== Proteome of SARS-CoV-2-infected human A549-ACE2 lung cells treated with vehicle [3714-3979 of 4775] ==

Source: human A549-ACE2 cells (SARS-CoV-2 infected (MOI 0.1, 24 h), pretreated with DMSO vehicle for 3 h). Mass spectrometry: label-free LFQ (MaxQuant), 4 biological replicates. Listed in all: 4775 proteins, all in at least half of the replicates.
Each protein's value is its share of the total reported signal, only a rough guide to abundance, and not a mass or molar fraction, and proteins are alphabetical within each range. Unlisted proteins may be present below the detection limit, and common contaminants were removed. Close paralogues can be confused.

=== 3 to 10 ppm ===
symbol	name
AAAS	Aladin
ACP2	Lysosomal acid phosphatase
ACSS1	Acetyl-coenzyme A synthetase 2-like, mitochondrial
ADAM17	Disintegrin and metalloproteinase domain-containing protein 17
AHR	Aryl hydrocarbon receptor
AK4	Adenylate kinase 4, mitochondrial
ANAPC2	Anaphase-promoting complex subunit 2
ANKRD17	Ankyrin repeat domain-containing protein 17
APLP2	Amyloid beta precursor like protein 2
APTX	Aprataxin
AQR	RNA helicase aquarius
ARHGAP5	Rho GTPase-activating protein 5
ARHGEF10	Rho guanine nucleotide exchange factor 10
ARIH1	E3 ubiquitin-protein ligase ARIH1
ARIH2	E3 ubiquitin-protein ligase ARIH2
ARMC8	Armadillo repeat-containing protein 8
ARPC1A	Actin-related protein 2/3 complex subunit 1A
ASCC3	Activating signal cointegrator 1 complex subunit 3
ATAD2	ATPase family AAA domain-containing protein 2
ATXN7L3B	Ataxin-7-like protein 3B
AVL9	Late secretory pathway protein AVL9 homolog
B4GALT4	Beta-1,4-galactosyltransferase 4
BAG5	BAG family molecular chaperone regulator 5
BCL2L1	Bcl-2-like protein 1
CAPG	Macrophage-capping protein
CAVIN3	Caveolae-associated protein 3
CC2D1B	Coiled-coil and C2 domain-containing protein 1B
CDC16	Cell division cycle protein 16 homolog
CDC40	Pre-mRNA-processing factor 17
CEACAM5	Cell adhesion molecule CEACAM5
CEP41	Centrosomal protein of 41 kDa
CIZ1	Cip1-interacting zinc finger protein
CNOT11	CCR4-NOT transcription complex subunit 11
COMMD6	COMM domain-containing protein 6
COQ7	NADPH-dependent 3-demethoxyubiquinone 3-hydroxylase, mitochondrial
CPNE8	Copine-8
CPSF4	Cleavage and polyadenylation specificity factor subunit 4
CRYZL1	Quinone oxidoreductase-like protein 1
CSRP2	Cysteine and glycine-rich protein 2
CTDSPL2	CTD small phosphatase-like protein 2
CXADR	Coxsackievirus and adenovirus receptor
DCXR	L-xylulose reductase
DDX31	ATP-dependent DNA helicase DDX31
DERPC	Decreased expression in renal and prostate cancer protein
DICER1	Endoribonuclease Dicer
DIS3L2	DIS3-like exonuclease 2
DKK1	Dickkopf-related protein 1
DNAJB6	DnaJ homolog subfamily B member 6
DNMBP	Dynamin-binding protein
DPH5	Diphthine methyl ester synthase
DPH6	Diphthine--ammonia ligase
DTX3L	E3 ubiquitin-protein ligase DTX3L
ECE1	Endothelin-converting enzyme 1
EIF4E2	Eukaryotic translation initiation factor 4E type 2
EIF4EBP2	Eukaryotic translation initiation factor 4E-binding protein 2
ELMOD2	ELMO domain-containing protein 2
EMC3	ER membrane protein complex subunit 3
EMC9	ER membrane protein complex subunit 9
EPHX2	Bifunctional epoxide hydrolase 2
ERI3	ERI1 exoribonuclease 3
ERLEC1	Endoplasmic reticulum lectin 1
ETNK1	Ethanolamine kinase 1
EXD2	Exonuclease 3'-5' domain-containing protein 2
EXOSC9	Exosome complex component RRP45
FAM120C	Constitutive coactivator of PPAR-gamma-like protein 2
FAM234A	Protein FAM234A
FAM241B	Protein FAM241B
FANCD2	Fanconi anemia group D2 protein
FASTKD2	FAST kinase domain-containing protein 2, mitochondrial
FCF1	rRNA-processing protein FCF1 homolog
FNBP1	Formin-binding protein 1
FOCAD	Focadhesin
FXN	Frataxin, mitochondrial
GABPA	GA-binding protein alpha chain
GATD1	Glutamine amidotransferase-like class 1 domain-containing protein 1
GDAP1	Ganglioside-induced differentiation-associated protein 1
GINS2	DNA replication complex GINS protein PSF2
GINS4	DNA replication complex GINS protein SLD5
GLE1	mRNA export factor GLE1
GLMN	Glomulin
GPATCH1	G patch domain-containing protein 1
GPATCH8	G patch domain-containing protein 8
HAUS8	HAUS augmin-like complex subunit 8
HDDC3	Guanosine-3',5'-bis(diphosphate) 3'-pyrophosphohydrolase MESH1
HEATR3	HEAT repeat-containing protein 3
HEATR6	HEAT repeat-containing protein 6
HECTD3	E3 ubiquitin-protein ligase HECTD3
HELLS	Lymphoid-specific helicase
HERC2	E3 ubiquitin-protein ligase HERC2
HINT3	Adenosine 5'-monophosphoramidase HINT3
HPS3	BLOC-2 complex member HPS3
HSDL1	Inactive hydroxysteroid dehydrogenase-like protein 1
HSF1	Heat shock factor protein 1
IER3IP1	Immediate early response 3-interacting protein 1
IFNGR1	Interferon gamma receptor 1
IFT81	Intraflagellar transport protein 81 homolog
IGF1R	Insulin-like growth factor 1 receptor
IGF2BP2	Insulin-like growth factor 2 mRNA-binding protein 2
INTS12	Integrator complex subunit 12
INTS3	Integrator complex subunit 3
ITCH	E3 ubiquitin-protein ligase Itchy homolog
KCTD5	BTB/POZ domain-containing protein KCTD5
KCTD9	BTB/POZ domain-containing protein KCTD9
KDM1A	Lysine-specific histone demethylase 1A
KIDINS220	Kinase D-interacting substrate of 220 kDa
KIRREL1	Kin of IRRE-like protein 1
KLHDC4	Kelch domain-containing protein 4
LLGL2	LLGL scribble cell polarity complex component 2
LOXL2	Lysyl oxidase homolog 2
LPIN1	Phosphatidate phosphatase LPIN1
LRP10	Low-density lipoprotein receptor-related protein 10
LRRC20	Leucine-rich repeat-containing protein 20
LSM1	U6 snRNA-associated Sm-like protein LSm1
LSM3	U6 snRNA-associated Sm-like protein LSm3
LTN1	E3 ubiquitin-protein ligase listerin
LYSMD2	LysM and putative peptidoglycan-binding domain-containing protein 2
MAN1B1	Endoplasmic reticulum mannosyl-oligosaccharide 1,2-alpha-mannosidase
MAP1S	Microtubule-associated protein 1S
MED29	Mediator of RNA polymerase II transcription subunit 29
METTL2B/METTL2A	tRNA N(3)-cytidine methyltransferase METTL2B
MICALL1	MICAL-like protein 1
MORF4L1	Mortality factor 4-like protein 1
MPDZ	Multiple PDZ domain protein
MRPL2	Large ribosomal subunit protein uL2m
MRPL21	Large ribosomal subunit protein bL21m
MRPL41	Large ribosomal subunit protein mL41
MRTFB	Myocardin-related transcription factor B
MT-CO1	Cytochrome c oxidase subunit 1
MTG1	Mitochondrial ribosome-associated GTPase 1
MTIF2	Translation initiation factor IF-2, mitochondrial
MYD88	Myeloid differentiation primary response protein MyD88
MYH14	Myosin-14
MZT2A	Mitotic-spindle organizing protein 2A
NAA35	N-alpha-acetyltransferase 35, NatC auxiliary subunit
NABP2	SOSS complex subunit B1
NDC1	Nucleoporin NDC1
NDC80	Kinetochore protein NDC80 homolog
NDUFAF4	NADH dehydrogenase [ubiquinone] 1 alpha subcomplex assembly factor 4
NDUFAF5	Arginine-hydroxylase NDUFAF5, mitochondrial
NEBL	Nebulette
NEDD4L	E3 ubiquitin-protein ligase NEDD4-like
NEK7	Serine/threonine-protein kinase Nek7
NFX1	Transcriptional repressor NF-X1
NKAP/NKAPL	NF-kappa-B-activating protein
NOA1	Nitric oxide-associated protein 1
NOC4L	Nucleolar complex protein 4 homolog
NOM1	Nucleolar MIF4G domain-containing protein 1
NRP2	Neuropilin-2
NSMCE2	E3 SUMO-protein ligase NSE2
NSUN5	28S rRNA (cytosine-C(5))-methyltransferase
NUB1	NEDD8 ultimate buster 1
OGFOD1	Prolyl 3-hydroxylase OGFOD1
OPA3	Optic atrophy 3 protein
OPLAH	5-oxoprolinase
OSBPL8	Oxysterol-binding protein-related protein 8
OTUD4	OTU domain-containing protein 4
OTULIN	Ubiquitin thioesterase otulin
P3H3	Prolyl 3-hydroxylase 3
PARG	Poly(ADP-ribose) glycohydrolase
PDPK1/PDPK2P	3-phosphoinositide-dependent protein kinase 1
PEX14	Peroxisomal membrane protein PEX14
PHC2	Polyhomeotic-like protein 2
PHF14	PHD finger protein 14
PI4KA	Phosphatidylinositol 4-kinase alpha
PIP4K2A	Phosphatidylinositol 5-phosphate 4-kinase type-2 alpha
PITHD1	PITH domain-containing protein 1
PKP4	Plakophilin-4
PLBD2	Putative phospholipase B-like 2
PLEKHA6	Pleckstrin homology domain-containing family A member 6
POLR2J/POLR2J3/POLR2J2	DNA-directed RNA polymerase II subunit RPB11-a
PON3	Serum paraoxonase/lactonase 3
PPHLN1	Periphilin-1
PPIE	Peptidyl-prolyl cis-trans isomerase E
PPWD1	Peptidylprolyl isomerase domain and WD repeat-containing protein 1
PRCC	Proline-rich protein PRCC
PRKAG1	5'-AMP-activated protein kinase subunit gamma-1
PSMB9	Proteasome subunit beta type-9
PTDSS2	Phosphatidylserine synthase 2
PUM2	Pumilio homolog 2
QTRT1	Queuine tRNA-ribosyltransferase catalytic subunit 1
RAB11FIP5	Rab11 family-interacting protein 5
RAB8B	Ras-related protein Rab-8B
RANBP10	Ran-binding protein 10
RAP2C/RAP2A	Ras-related protein Rap-2c
RASSF2	Ras association domain-containing protein 2
RB1CC1	RB1-inducible coiled-coil protein 1
RBKS	Ribokinase
RBM5	RNA-binding protein 5
RBM7	RNA-binding protein 7
RCCD1	RCC1 domain-containing protein 1
RELCH	RAB11-binding protein RELCH
REXO4	RNA exonuclease 4
RICTOR	Rapamycin-insensitive companion of mTOR
RIN1	Ras and Rab interactor 1
RIOX1	Ribosomal oxygenase 1
RPS19BP1	Active regulator of SIRT1
RPS6KA1	Ribosomal protein S6 kinase alpha-1
RPS6KB1	Ribosomal protein S6 kinase beta-1
RRAS2	Ras-related protein R-Ras2
SAMD4B	Protein Smaug homolog 2
SBNO1	Protein strawberry notch homolog 1
SCAMP2	Secretory carrier-associated membrane protein 2
SCAMP4	Secretory carrier-associated membrane protein 4
SCLY	Selenocysteine lyase
SDE2	Splicing regulator SDE2
SGTB	Small glutamine-rich tetratricopeptide repeat-containing protein beta
SHCBP1	SHC SH2 domain-binding protein 1
SLC39A10	Zinc transporter ZIP10
SLC67A1	Solute carrier family 67 member A1
SLU7	Pre-mRNA-splicing factor SLU7
SMAD4	Mothers against decapentaplegic homolog 4
SMIM20	Small integral membrane protein 20
SMPD4	Sphingomyelin phosphodiesterase 4
SPEN	Msx2-interacting protein
SPPL2A	Signal peptide peptidase-like 2A
SPRYD4	SPRY domain-containing protein 4
SRGN	Serglycin
STRA6	Receptor for retinol uptake STRA6
STX5	Syntaxin-5
SUGP1	SURP and G-patch domain-containing protein 1
SURF1	Surfeit locus protein 1
SUSD2	Sushi domain-containing protein 2
TAF9/TAF9B	Transcription initiation factor TFIID subunit 9
TAOK3	Serine/threonine-protein kinase TAO3
TARBP1	tRNA (guanosine(18)-2'-O)-methyltransferase TARBP1
TARBP2	RISC-loading complex subunit TARBP2
TASOR	Protein TASOR
TBC1D13	TBC1 domain family member 13
TBC1D4	TBC1 domain family member 4
TBCC	Tubulin-specific chaperone C
TELO2	Telomere length regulation protein TEL2 homolog
THG1L	Probable tRNA(His) guanylyltransferase
TJP3	Tight junction protein ZO-3
TMA16	Translation machinery-associated protein 16
TMEM70	Transmembrane protein 70, mitochondrial
TMX4	Thioredoxin-related transmembrane protein 4
TNFRSF10B	Tumor necrosis factor receptor superfamily member 10B
TNPO2	Transportin-2
TP53BP2	Apoptosis-stimulating of p53 protein 2
TPBG	Trophoblast glycoprotein
TPMT	Thiopurine S-methyltransferase
TRAPPC13	Trafficking protein particle complex subunit 13
TRAPPC4	Trafficking protein particle complex subunit 4
TRAPPC5	Trafficking protein particle complex subunit 5
TRIM4	E3 ubiquitin-protein ligase TRIM4
TRIM65	E3 ubiquitin-protein ligase TRIM65
TSR2	Pre-rRNA-processing protein TSR2 homolog
TSSC4	U5 small nuclear ribonucleoprotein TSSC4
TTI1	TELO2-interacting protein 1 homolog
UBAC1	Ubiquitin-associated domain-containing protein 1
UFC1	Ubiquitin-fold modifier-conjugating enzyme 1
UPF2	Regulator of nonsense transcripts 2
URB2	Unhealthy ribosome biogenesis protein 2 homolog
URM1	Ubiquitin-related modifier 1
UTP23	rRNA-processing protein UTP23 homolog
VPS45	Vacuolar protein sorting-associated protein 45
WDR83	WD repeat domain-containing protein 83
YJU2	Splicing factor YJU2
YRDC	Threonylcarbamoyl-AMP synthase
ZMAT2	Zinc finger matrin-type protein 2
ZMYM3	Zinc finger MYM-type protein 3
ZMYND11	Zinc finger MYND domain-containing protein 11
ZNF280C	Zinc finger protein 280C
ZNF346	Zinc finger protein 346
ZNF384	Zinc finger protein 384
ZNFX1	NFX1-type zinc finger-containing protein 1